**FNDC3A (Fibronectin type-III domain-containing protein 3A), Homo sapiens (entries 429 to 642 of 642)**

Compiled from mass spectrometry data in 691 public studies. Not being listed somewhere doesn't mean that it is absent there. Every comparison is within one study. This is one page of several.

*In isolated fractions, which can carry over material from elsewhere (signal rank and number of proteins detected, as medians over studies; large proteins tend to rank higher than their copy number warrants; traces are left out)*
* brain white matter, myelin — no. 500 of 4600 (1 study)
* HAP1 cells, mitochondria — no. 390 of 2700 (1 study)
* fibroblasts, nucleus — no. 650 of 6600 (1 study)
* PNT2 cells, membranes — no. 500 of 3000 (1 study)
* NGP cells, plasma membrane — no. 770 of 5500 (1 study)
* NBL-S cells, plasma membrane — no. 730 of 4800 (1 study)
* NB-EBC1 cells, plasma membrane — no. 880 of 5000 (1 study)
* neuroblastoma xenograft, plasma membrane — no. 820 of 4400 (1 study)
* Huh7 cells, cytoplasm — no. 970 of 5700 (1 study)
* IMR-5 cells, plasma membrane — no. 950 of 4500 (1 study)
* rhabdomyosarcoma cells, membranes — no. 820 of 3300 (1 study)
* SK-N-BE(2)-C cells, plasma membrane — no. 1100 of 4900 (1 study)
* RPE1 cells, chromatin — no. 1000 of 4600 (1 study)
* glioblastoma cells, mitochondria-associated membranes — no. 1400 of 7500 (1 study)
* PC-3 cells, membranes — no. 1100 of 4600 (1 study)
* SH-SY5Y cells, plasma membrane — no. 1300 of 4600 (1 study)
* engineered vascular tissue, ECM-enriched extract (guanidine) — no. 1800 of 7800 (1 study)
* engineered vascular tissue, soluble extract — no. 2100 of 8100 (1 study)
* HEK293T cells, microsomes — no. 1900 of 6400 (1 study)
* IMR-90 cells, insoluble fraction — no. 2100 of 7300 (1 study)

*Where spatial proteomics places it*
* endoplasmic reticulum (UniProt gives Golgi) — Flp-In 293 cells, MRC-5 cells, fibroblasts, HFFF2 cells, U2OS cells, HEK293 cells, THP-1 cells, iNeurons, CFBE41o- cells, A549 cells

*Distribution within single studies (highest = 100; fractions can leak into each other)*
* autonomic ganglia cancer cell lines 100, endometrium cancer cell lines 79, upper aerodigestive tract cancer cell lines 76, biliary tract cancer cell lines 75, down to haematopoietic and lymphoid cancer cell lines 38
* HCC1187 cells 100, BT-549 cells 88, HCC70 cells 88, SK-BR-3 cells 81, down to HCC1569 cells 43
* HCC38 cells 100, BT-20 cells 72, CAL-51 cells 68, HCC1419 cells 55, down to T47D cells 42
* hepatocytes 100, Kupffer cells 34, hepatic stellate cells 24, liver sinusoidal endothelial cells 22
* foreskin fibroblasts 100, embryoid bodies 67, induced pluripotent stem cells 37
* RKO cells 100, HT-29 cells 72, induced pluripotent stem cells 49
* foreskin fibroblasts 100, embryoid bodies 79, embryonic stem cells 55
* foreskin fibroblasts 100, embryoid bodies 53, embryonic stem cells 40
* G-361 cells 100, SK-MEL-3 cells 43, SH-4 cells 38, RPMI-7951 cells 34, down to SK-MEL-1 cells 20
* ALL-SIL cells 100, DND-41 cells 92, P12-ICHIKAWA cells 86, Kasumi-9 cells 78, down to MHH-CALL-3 cells 32
* SU.86.86 cells 100, KYSE-270 cells 83, TT cells 75, COR-L24 cells 1
* foreskin fibroblasts 100
* iPSC-derived endothelial cells 100, HUVEC 53, induced pluripotent stem cells 23
* fractions of trophectoderm stem cells: nanovesicles 100, whole 40
* SK-N-AS cells 100, CAL-33 cells 54, HEK293T cells 47, Jurkat cells 16
* PLC/PRF/5 cells 100, SNU-387 cells 70, HepG2 cells 50, SNU-182 cells 43, down to HuH-6 cells 8
* SK-MEL-147 cells 100, NCI-H2030 cells 71, BLM cells 68, LPS141 cells 58, down to NCI-H1975 cells 24
* SW1990 cells 100, AsPC-1 cells 84, Panc 10.05 cells 31, MIA PaCa-2 cells 24, down to HPAC cells 8
* HepG2 cells 100, LNCaP cells 96, RKO cells 80, U2OS cells 61, down to MCF7 cells 19
* PLC/PRF/5 cells 100, SNU-387 cells 70, HepG2 cells 50, SNU-182 cells 43, down to Huh-6 cells 8
* astrocytes 100, GIN28 cells 72, GIN31 cells 38, GIN8 cells 33
* MCF10A cells 100, MDA-MB-231 cells 4, BT-549 cells 3
* fractions of HEK293T cells: REEP5-positive ER membrane vesicles 100, microsomes 13, whole 4
* fractions of HEK293T cells: SEC61b-positive ER membrane vesicles 100, microsomes 16, whole 7

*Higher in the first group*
* human acute myeloid leukaemia cells | TGS1 knockdown vs control shRNA | 1.8× (n=3)
* primary B cells isolated from human peripheral blood and cultured | EBV infection (7 days) vs uninfected | 1.8× (n=3)
* primary B cells isolated from human peripheral blood and cultured | EBV infection (14 days) vs uninfected | 2.7× (n=3)
* primary B cells isolated from human peripheral blood and cultured | EBV infection (28 days) vs uninfected | 3.3× (n=3)
* human bone marrow-derived mesenchymal stromal cells expanded in culture | adipogenic differentiation (14 days) vs undifferentiated | 2.1× (n=5)
* human cerebral organoids derived from stem cells | day 25 vs day 0 of differentiation | 1.6× (n=4)
* human cerebral organoids derived from stem cells | day 43 vs day 0 of differentiation | 1.4× (n=4)
* human CHLA-25 Ewing sarcoma cells with doxycycline-inducible EWSR1-ERG shRNA | doxycycline-induced EWSR1-ERG knockdown vs untreated | 1.6× (n=3)
* human cultured cell line | 17-AAG vs DMSO, in wild-type cells | quantified only in WT 17-AAG (n=3)
* human cultured cell line | CHIP knockout vs wild type, both treated with 17-AAG | 5.6× (n=3)
* cultured human cells | STM METTL3 inhibitor vs DMSO | 1.4× (n=4)
* human neocortex-derived neuroepithelial stem cell cultures | 30 days of differentiation vs undifferentiated stem cells | 2.3× (n=3)
* human neocortex-derived neuroepithelial stem cell cultures | 60 days of differentiation vs undifferentiated stem cells | 2.7× (n=3)
* human neocortex-derived neuroepithelial stem cell cultures | 90 days of differentiation vs undifferentiated stem cells | 2.2× (n=3)
* human neocortex-derived neuroepithelial stem cell cultures | 120 days of differentiation vs undifferentiated stem cells | 2.3× (n=2)
* embryoid bodies differentiated from human hi12 iPSCs vs human hi12 induced pluripotent stem cells | embryoid bodies vs iPSCs | 1.7× (n=3)
* embryoid bodies differentiated from human H9 embryonic stem cells vs human H9 embryonic stem cells | embryoid body differentiation vs undifferentiated stem cells | 1.4× (n=3)
* FACS-sorted erythroid cells from in vitro differentiation of human CD34+ hematopoietic stem and progenitor cells | late basophilic stage vs proerythroblast/early basophilic stage | 3.7× (n=4)
* human HCCLM3 hepatocellular carcinoma cells | TGFB1 (10 ng/mL, 48 h) vs untreated | 1.8× (n=3)
* human HEK293T cells | MG132 vs DMSO in complete medium | 1.8× (n=4)
* human HFF-1 foreskin fibroblasts | HCMV infection (48 h) vs mock, in wild-type cells | 1.8× (n=4)
* human HFF-1 foreskin fibroblasts | HCMV infection (72 h) vs mock, in wild-type cells | 1.6× (n=4)
* human HFF-1 foreskin fibroblasts | HCMV infection (72 h) vs mock, in ZAP knockout cells | 1.5× (n=4)
* human HT-1080 fibrosarcoma cells | miR-940 overexpression vs control pre-miR transfection | 1.7× (n=4)
* human HT-29 colorectal adenocarcinoma cells | 50 µM mitragynine (24 h) vs DMSO vehicle | 1.6× (n=5)
* induced hepatocytes differentiated from human iPSCs in culture vs human induced pluripotent stem cells | induced hepatocytes vs iPSCs, both control | 2.4× (n=5)
* human hiPSC-derived Ngn2-induced neurons vs human hiPSCs | Ngn2-induced neurons (18 days) vs hiPSCs | 3.4× (n=2)
* H9 human embryonic stem cells differentiating into induced neurons by NGN2 induction | day 1 vs day 0 of neuronal differentiation | 1.7× (n=2)
* H9 human embryonic stem cells differentiating into induced neurons by NGN2 induction | day 2 vs day 0 of neuronal differentiation | 2.2× (n=2)
* H9 human embryonic stem cells differentiating into induced neurons by NGN2 induction | day 4 vs day 0 of neuronal differentiation | 2.6× (n=2)
* H9 human embryonic stem cells differentiating into induced neurons by NGN2 induction | day 6 vs day 0 of neuronal differentiation | 3× (n=2); this study has 3 more such comparisons
* human iPSC-derived cells carrying doxycycline-inducible NGN2, cultured feeder-free | day 14 of neuronal induction vs undifferentiated iPSCs | 1.7× (n=3)
* human iPSC-derived endothelial cells vs human induced pluripotent stem cells | iPSC-derived endothelial cells (day 21) vs undifferentiated iPSCs | 4× (n=3)
* human induced pluripotent stem cells differentiated into keratinocytes in culture | day 17 of differentiation vs day 0 | 2.3× (n=5)
* human KOLF2.1J iPSCs differentiated into neurons in culture | day 3 of neuronal differentiation vs undifferentiated iPSCs | 3× (n=5)
* human KOLF2.1J iPSCs differentiated into neurons in culture | day 7 of neuronal differentiation vs undifferentiated iPSCs | 3× (n=5)
* human KOLF2.1J iPSCs differentiated into neurons in culture | day 10 of neuronal differentiation vs undifferentiated iPSCs | 1.8× (n=5)
* human KOLF2.1J iPSCs differentiated into neurons in culture | day 14 of neuronal differentiation vs undifferentiated iPSCs | 1.8× (n=5); this study has 2 more such comparisons
* human NGN3-inducible iPSC-derived neurons (NGN3m line) differentiated in culture | day 3 vs day 0 of doxycycline-induced NGN3 differentiation | 3× (n=3)
* human NGN3-inducible iPSC-derived neurons (NGN3m line) differentiated in culture | day 5 vs day 0 of doxycycline-induced NGN3 differentiation | 3.7× (n=3)
* human Ff-I01 iPSCs differentiated into hepatocyte-like cells in 2D culture | day 7 of differentiation vs day 0 iPSCs | 1.6× (n=3)
* human Ff-I01 iPSCs differentiated into hepatocyte-like cells in 2D culture | day 9 of differentiation vs day 0 iPSCs | 1.6× (n=3)
* human Ff-I01 iPSCs differentiated into hepatocyte-like cells in 2D culture | day 11 of differentiation vs day 0 iPSCs | 2.1× (n=3)
* human Ff-I01 iPSCs differentiated into hepatocyte-like cells in 2D culture | day 13 of differentiation vs day 0 iPSCs | 3× (n=3); this study has 2 more such comparisons
* human jejunal enteroids derived from adult stem cells | apical-out suspension culture vs Matrigel culture, both in differentiation medium for 6 days | 2.1× (n=4)
* human Jurkat T cells | activation for 6 h vs unstimulated | 1.6× (n=3)
* human Jurkat T cells | activation for 18 h vs unstimulated | 1.8× (n=3)
* human K562 cells with SNORD98 gene inactivated | PMA vs untreated, in SNORD98-inactivated cells | 1.6× (n=4)
* human K562 leukemia cells | CDS2 knockout vs control sgRNA | 2.1× (n=4)
* human LNCaP cells | compound T (48 h) vs DMSO | 1.6× (n=3)
* human LX-2 hepatic stellate cell line lysates | TGF-β1 vs untreated | 1.5× (n=6)
* IL-2 expanded human MAIT cells isolated from blood and cultured | stimulation (anti-CD3/CD28, IL-12, IL-18, 18 h) vs IL-2 only | 2× (n=4)
* human MCF10A cells | TGF-β1 (10 days) vs untreated | 1.6× (n=2)
* human MDA-MB-435 cells | CPYPP (10 µM, 24 h) vs untreated | 1.8× (n=2)
* pancreatic cells differentiated in vitro from human embryonic stem cell line HUES8 | day 59 duct-like organoids vs day 13 pancreatic progenitors | 1.9× (n=3)
* human PaTu-8902 pancreatic cancer cells | 500 nM brequinar (7 days) vs DMSO | 1.3× (n=3)
* bioprinted 3D vascularized placenta barrier tissue models made from primary human trophoblasts and stroma cells | late-stage vs early-stage model | 1.8× (n=3)
* human induced pluripotent stem cell-derived retinal pigment epithelium monolayers | 12 h after enzymatic dissociation vs undissociated monolayer | 1.4× (n=3)
* human induced pluripotent stem cell-derived retinal pigment epithelium monolayers | 48 h after enzymatic dissociation vs undissociated monolayer | 1.3× (n=3)
* in vitro differentiated human SGBS adipocytes | 10 µM TBBPA vs DMSO (8 days) | 1.8× (n=4)
* human SH-SY5Y neuroblastoma cells | FT671 vs DMSO, undifferentiated | 2.1× (n=3)
* human SW620 colorectal adenocarcinoma cells vs human SW480 colorectal adenocarcinoma cells | SW620 vs SW480 cells | 1.4× (n=3)
* human THP-1 monocytic cells | 40 nM bis-HTE-dd-cGAMP for 18 h vs untreated | 3.5× (n=4)
* PMA-differentiated human THP-1 macrophages vs human THP-1 cells | PMA-differentiated M0 macrophages vs undifferentiated THP-1 monocytes | 1.9× (n=3)
* human naive pluripotent stem cells differentiated in 2D culture toward trophectoderm | 2% DMSO vs N2B27 medium without DMSO | 1.7×

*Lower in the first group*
* human A549 lung carcinoma cells | PRDX6 knockdown vs control siRNA | 1.7× (n=3)
* human ASC/TERT1 adipose-derived mesenchymal stem cells carrying an empty vector | osteogenic induction for 14 days vs growth medium (day 0), mock control cells | 1.7× (n=3)
* human ASC/TERT1 adipose-derived mesenchymal stem cells carrying a control shRNA vector | osteogenic induction for 14 days vs growth medium (day 0), control shRNA cells | 1.7× (n=3)
* human BT-549 breast cancer cells vs human MCF-10A breast epithelial cells | BT-549 triple-negative breast cancer cells vs non-tumorigenic MCF-10A cells | 32× (n=9)
* human neural stem cells differentiated in culture for 14 days vs human neural stem cells in culture | 14 days of differentiation (PBS) vs undifferentiated | 1.5× (n=3)
* human H9 embryonic stem cells grown on Matrigel after passage on mouse feeder fibroblasts | DAP5 shRNA knockdown vs non-targeting shRNA | 2.6× (n=4)
* laser-microdissected epithelial cells from human fallopian tube lesions and high-grade serous carcinoma | invasive carcinoma vs FOXJ1-negative epithelium | 1.5× (n=6)
* human HCC827 lung adenocarcinoma cells | gefitinib-resistant HCC827/GR vs parental HCC827 | 1.5× (n=3)
* crude chromatin fraction of human HEK293 cells | heat shock followed by recovery vs control | 1.6× (n=3)
* human HEK293T cells | cysteine-free medium vs complete medium (24 h) | 1.6× (n=4)
* lysosomes purified from human HEK293T cells | LYSET knockout vs wild type | 2.3× (n=3)
* CD34-positive hematopoietic stem cells from mobilized peripheral blood of healthy donors, expanded in vitro | 14 days on 2D polystyrene vs day 0 | 1.9× (n=4)
* CD34-positive hematopoietic stem cells from mobilized peripheral blood of healthy donors, expanded in vitro | 14 days on 3D PDMS scaffolds vs day 0 | 1.7× (n=4)
* human induced pluripotent stem cells 201B7 vs human dermal fibroblasts HDF1388 in culture | iPSC 201B7 vs parental dermal fibroblasts | 2.5× (n=3)
* human iPSC-derived cardiomyocytes | day 60 vs day 5 of maturation, wild type | 3.4× (n=3)
* human K029A melanoma cells | chronic BRAF-inhibitor resistant vs parental, both DMSO-treated | 1.4× (n=3)
* NP-40-soluble proteins of human K562 cells | heat shock (1 h recovery) vs mock shock | 1.5× (n=3)
* immortalized human KM155C25 skeletal muscle satellite cells | differentiation day 1 (24 h) vs proliferating myoblasts (day -1) | 1.4× (n=3)
* immortalized human KM155C25 skeletal muscle satellite cells | differentiation day 2 (48 h) vs proliferating myoblasts (day -1) | 1.4× (n=3)
* immortalized human KM155C25 skeletal muscle satellite cells | differentiation day 3 (72 h) vs proliferating myoblasts (day -1) | 1.4× (n=3)
* immortalized human KM155C25 skeletal muscle satellite cells | differentiation day 4 (96 h) vs proliferating myoblasts (day -1) | 1.6× (n=3)
* liver tissue from patients with hepatocellular carcinoma | hepatocellular carcinoma tumor vs adjacent non-tumor tissue | 1.8× (n=124)
* liver tissue of hepatocellular carcinoma patients | hepatocellular carcinoma tumor vs matched adjacent non-tumor tissue | 1.8× (n=8)
* membrane proteins from human lung adenocarcinoma cell lines | CL1-5 cell line vs CL1-0 cell line | 3.6× (n=3)
* human MCF7 breast cancer cells | STARD7 shRNA knockdown vs control shRNA | 1.7× (n=3)
* human MCF7 breast cancer cells | tamoxifen-resistant (TAMR) vs parental, both serum-starved and unstimulated | 1.7× (n=3)
* human MCF7 breast cancer cells | tamoxifen-resistant (TAMR) cells with 4-hydroxytamoxifen vs parental cells in normal medium | 2× (n=3)
* human MDA-MB-231 breast cancer cells vs human MCF-10A breast epithelial cells | MDA-MB-231 triple-negative breast cancer cells vs non-tumorigenic MCF-10A cells | 25× (n=9)
* human monocyte-derived M0 macrophages differentiated in culture with M-CSF | extracellular ORF8 (48 h) vs mock | 1.7× (n=3)
* primary human myotubes differentiated in culture from skeletal muscle myoblasts in serum-free medium | day 10 vs day 1 of differentiation, without IGF1 | 1.5× (n=4)
* human NB1 neuroblastoma cells | ALKAL2 with lorlatinib vs ALKAL2 alone, 24 h | 1.5× (n=2)
* hSYN1::dTomato-positive cells FACS-sorted from telencephalic organoids grown from human H9 dual reporter stem cells | day 120 vs day 40 in hSYN1::dTomato+ neurons | 1.3× (n=3)
* formalin-fixed paraffin-embedded pancreas tissue from people | pancreatoblastoma vs normal | 1.7× (n=9)
* formalin-fixed paraffin-embedded pancreas tissue from people | pancreatic ductal adenocarcinoma vs normal | 1.8× (n=9)
* human RD embryonal rhabdomyosarcoma cells | STAU1 knockdown vs control | 1.8× (n=3)
* syncytiotrophoblasts differentiated in culture from human trophoblast stem cells | BAP1 overexpression vs control, after syncytiotrophoblast differentiation | 1.9× (n=3)
* human U251 glioblastoma cells | 10 µM L41 (72 h) vs untreated | 1.5× (n=3)
* human U-2 OS osteosarcoma cells | CPSF6 knockdown vs non-silencing control, both at 37 °C | 1.7× (n=4)
* human U-2 OS osteosarcoma cells | 32 °C vs 37 °C in non-silencing control cells | 1.6× (n=4)
* tissue-engineered human veins | reconditioning with whole blood vs decellularized | 1.4× (n=15)
* human WI-38 fibroblast cells | aging vs control | 2×

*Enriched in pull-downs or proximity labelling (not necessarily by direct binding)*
* streptavidin pull-downs of biotinylated proteins from human cells expressing TurboID constructs | TurboID-KCNK3 pull-down vs YFP or empty-vector control | 2.8× (n=4)
* streptavidin pull-downs of biotinylated proteins from human cells expressing APEX constructs | APEX-KCNK3 pull-down vs YFP or empty-vector control | quantified only in APEX-KCNK3 (n=3)
* lncRNA RAP-MS pull-downs from human foreskin fibroblasts lytically infected with HCMV Toledo | RNA1.2 sense probe vs antisense probe | quantified only in RNA1.2 sense (n=2)
* lncRNA RAP-MS pull-downs from human foreskin fibroblasts lytically infected with HCMV Toledo | RNA4.9 sense probe vs antisense probe | quantified only in RNA4.9 sense (n=2)
* BirA*-FLAG bait BioID streptavidin pull-downs from human Flp-In T-REx 293 cells | Kir2.1 Δ314-315 mutant BioID vs transmembrane control BioID | 5.1× (n=3)
* anti-HA pull-downs from human HEK293 cells | P44L HA-N-MYC pull-down vs control pull-down | 2.1× (n=2)
* StrepTactin pull-downs from doxycycline-induced human HEK 293 cells overexpressing a Strep-HA-tagged bait | SLC4A4 pull-down vs GFP alone | quantified only in SLC4A4 (n=2)
* human 293T cells expressing APEX2 alone or APEX2-tagged ER exit site components | APEX2-SEC12 vs APEX2 alone, in TECPR2 mutant cells | quantified only in MUT SEC12 (n=4)
* GFP-Trap pull-downs from human HEK293T cells transiently expressing split-Venus constructs | ARL6IP1 homodimer (V1-ARL6IP1/V2-ARL6IP1) pull-down vs Venus control | quantified only in ARL6IP1 homodimer (n=3)
* GFP-Trap pull-downs from human HEK293T cells transiently expressing split-Venus constructs | ARL6IP1-FAM134B heterodimer (V1-ARL6IP1/V2-FAM134B) pull-down vs Venus control | quantified only in Heterodimer (n=3)
* anti-GFP BiCAP pull-downs from human HEK293T cells co-expressing V1 and V2 constructs | FAM134B BiCAP pull-down vs control vector pull-down | 5.1× (n=3)
* anti-GFP BiCAP pull-downs from human HEK293T cells co-expressing V1 and V2 constructs | FAM134B BiCAP pull-down vs control vector pull-down, both with Torin 1 | 6.5× (n=3)
* BioID streptavidin pull-downs from human HEK293T cells | TRMT112-BirA* pull-down vs BirA* alone | 3.4× (n=5)
* BioID streptavidin pull-downs from human HEK293T cells | TRMT112-BirA* pull-down vs eGFP-BirA* | 2.7× (n=5)
* anti-FLAG pull-downs from human HEK293T cells co-expressing PLD3 and FICD | PLD3-FLAG pull-down vs untagged PLD3 control | quantified only in PLD3-FLAG bait (n=3)
* human HEK293T cells expressing EMC3-mScarlet epitope-tag constructs | ER-tag anti-HA IP vs control-tag IP | 580× (n=3)
* streptavidin pull-downs from ER membrane fractions of human HEK293T cells treated with oleic acid | TurboID-TMEM120A vs TurboID-NES | 11× (n=3)
* streptavidin pull-downs of miniTurbo proximity labelling in human KBM7 cells | APH1A-miniTurbo pull-down vs GFP-miniTurbo, both DMSO | 3.5× (n=3)
* streptavidin pull-downs of biotinylated proteins from human MRC-5/hTERT lung fibroblasts expressing TurboID fusions | IFNAR1-TurboID vs Lyn11-GFP-TurboID, both with IFN-α2 for 60 min | quantified only in IFNAR1 60 min (n=3)
* BioID proximity-labelled proteins from human T-REx HEK293 cells | NS2A BioID vs negative control | 8.3× (n=3)
* BioID proximity-labelled proteins from human T-REx HEK293 cells | NS4A BioID vs negative control | 9× (n=4)
* BioID proximity-labelled proteins from human T-REx HEK293 cells | NS4B BioID vs negative control | 4.8× (n=4)

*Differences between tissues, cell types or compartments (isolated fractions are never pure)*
* Homo sapiens | embryonal carcinoma cells vs foreskin fibroblasts | quantified only in Fibroblasts (n=3)
* Homo sapiens CD4+ T cells | membrane/organelle fraction vs cytosol, resting cells | 6.1× higher (n=3)
* cortical brain tissue of healthy adult humans | isolated cerebral vessels vs bulk cortical tissue | 2.8× higher (n=4)
* Homo sapiens | embryonic stem cells vs foreskin fibroblasts | quantified only in Fibroblasts (n=3)
* Homo sapiens | fibroblasts vs iPSCs | 2.6× higher (n=3)
* Homo sapiens | foreskin fibroblasts vs H9 embryonic stem cells | 1.8× higher (n=3)
* Homo sapiens | foreskin fibroblasts vs HS980 embryonic stem cells | 2.5× higher (n=3)
* human HEK293T cells expressing cleavable epitope-tagged REEP5 | microsomes vs cell lysate | 2.8× higher (n=3)
* human HEK293T cells expressing cleavable epitope-tagged SEC61b | microsomes vs cell lysate | 2.4× higher (n=3)
* Homo sapiens | hepatic stellate cells vs hepatocytes | 4× lower (n=3)
* Homo sapiens | HepG2 cells vs PH5CH hepatocytes | 3× higher (n=3)
* Homo sapiens | HT-29 cells vs iPSCs | 1.4× higher (n=3)
* Homo sapiens | HUVECs vs iPSCs | 2.2× higher (n=3)
* Homo sapiens | hiPS cells vs HEK293 cells, both carrying inducible KRAB-dCas9 | 3.2× lower (n=3)
* Homo sapiens | liver sinusoidal endothelial cells vs hepatocytes | 4.5× lower (n=3)
* Homo sapiens | hSYN1::dTomato+ neurons vs SOX2::EGFP+ progenitors at day 40 | 1.5× lower (n=3)
* Homo sapiens | hSYN1::dTomato+ neurons vs SOX2::EGFP+ progenitors at day 60 | 1.7× lower (n=3)
* Homo sapiens | hSYN1::dTomato+ neurons vs SOX2::EGFP+ progenitors at day 90 | 1.6× lower (n=3)
* Homo sapiens | PC3 vs 22RV1 cells, both vehicle controls in full medium | 2.6× higher (n=2)
* Homo sapiens | RKO cells vs iPSCs | 2× higher (n=3)

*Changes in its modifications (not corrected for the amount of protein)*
* S202 phosphorylation (Q9Y2H6): human RPE1 epithelial cells | DYRK1B-SFB overexpression (doxycycline, 36 h) vs DYRK1B control line | 1.5× lower (n=2)
* S202 phosphorylation (Q9Y2H6): human RPE-1 retinal pigment epithelial cells | DYRK1A(WT)-SFB overexpression vs parental | 1.6× higher (n=4)
* S202 phosphorylation (Q9Y2H6): human pluripotent stem cells differentiating into cerebral organoids | 4 days vs 0 min of differentiation | 1.5× higher (n=4)
* S202 phosphorylation (Q9Y2H6): human pluripotent stem cells differentiating into cerebral organoids | 8 days vs 0 min of differentiation | 2.2× higher (n=4)
* S203 phosphorylation (Q9Y2H6): human 59M ovarian cancer cells | CT45 siRNA vs control siRNA, untreated | 5.1× higher (n=4)
* S203 phosphorylation (Q9Y2H6): human 59M ovarian cancer cells | CT45 siRNA vs control siRNA, carboplatin | 2.7× higher (n=4)
* S203 phosphorylation (Q9Y2H6): human retinal pigment epithelial cells | USP7 inhibitor (4 h) vs untreated | 1.4× lower (n=2)
* S203 phosphorylation (Q9Y2H6): human retinal pigment epithelial cells | okadaic acid vs untreated | 1.4× lower (n=3)
* S203 phosphorylation (Q9Y2H6): human RPE-1 retinal pigment epithelial cells | DYRK1A(WT)-SFB overexpression vs parental | 1.8× higher (n=4)
* S203 phosphorylation (Q9Y2H6): human pluripotent stem cells differentiating into cerebral organoids | 4 days vs 0 min of differentiation | 1.6× higher (n=4)
* S203 phosphorylation (Q9Y2H6): human pluripotent stem cells differentiating into cerebral organoids | 8 days vs 0 min of differentiation | 2.5× higher (n=4)
* S203 phosphorylation (Q9Y2H6): human SW-480 colorectal adenocarcinoma cells | LB-100 (4 µM, 12 h) vs untreated | 1.7× lower (n=4)
* S206 phosphorylation (Q9Y2H6): human 59M ovarian cancer cells | CT45 siRNA vs control siRNA, carboplatin | 4.8× higher (n=4)
* S213 phosphorylation (Q9Y2H6): human cardiac myocytes (HCM) in culture | 10% serum (10 min) vs untreated | 2.1× lower (n=4)
* S213 phosphorylation (Q9Y2H6): human RPE-1 retinal pigment epithelial cells | DYRK1A(WT)-SFB overexpression vs parental | 2.8× higher (n=4)
* S213 phosphorylation (Q9Y2H6): human RPE-1 retinal pigment epithelial cells | kinase-dead DYRK1A(K188R)-SFB vs wild-type DYRK1A-SFB overexpression | 2.6× lower (n=4)
* S213 phosphorylation (Q9Y2H6): human pluripotent stem cells differentiating into cerebral organoids | 8 days vs 0 min of differentiation | 1.6× higher (n=4)
* S234 phosphorylation (Q9Y2H6): human retinal pigment epithelial cells | USP7 inhibitor (4 h) vs untreated | 1.5× higher (n=2)
* S234 phosphorylation (Q9Y2H6): human retinal pigment epithelial cells | okadaic acid vs untreated | 3.2× higher (n=3)
* S234 phosphorylation (Q9Y2H6): human RPE1 epithelial cells | DYRK1B-SFB overexpression (doxycycline, 36 h) vs DYRK1B control line | 1.5× higher (n=2)
* T975 phosphorylation (Q9Y2H6): human PANC-1 pancreatic carcinoma cells | vvDD-IL2 vaccinia virus infection vs mock | 1.6× lower (n=4)